flnca – Filamin C, gamma a (actin-binding protein 280), Danio rerio

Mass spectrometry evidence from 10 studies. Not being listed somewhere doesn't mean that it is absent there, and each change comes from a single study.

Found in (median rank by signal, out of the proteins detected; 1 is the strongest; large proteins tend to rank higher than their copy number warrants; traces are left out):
- ventricle | #64 of 5000 (1 study)
- atrium | #130 of 5300 (1 study)
- heart ventricle | #64 of 440 (1 study)
- heart | #150 of 1200 (1 study)
- gastrointestinal tract | #200 of 1700 (1 study)
- larval trunk | #880 of 5700 (1 study)
- heart atrium | #340 of 830 (1 study)
- larva | #970 of 6000 (1 study)
- embryo | #1100 of 4600 (2 studies, 810 to 1400)

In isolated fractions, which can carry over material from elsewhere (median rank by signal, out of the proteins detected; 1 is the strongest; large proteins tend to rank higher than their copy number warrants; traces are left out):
- heart ventricle, half-decellularized extracellular matrix | #33 of 370 (1 study)
- heart ventricle, decellularized extracellular matrix | #35 of 360 (1 study)
- skeletal muscle, mitochondria | #97 of 1100 (1 study)

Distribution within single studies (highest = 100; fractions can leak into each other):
- fractions of heart ventricle: decellularized extracellular matrix 100, half-decellularized extracellular matrix 91, whole 40

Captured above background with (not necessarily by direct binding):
- fully decellularized vs native whole ventricles — ventricles of adult zebrafish hearts — 2.5x (n=3)
- half-decellularized vs native whole ventricles — ventricles of adult zebrafish hearts — 2.3x (n=3)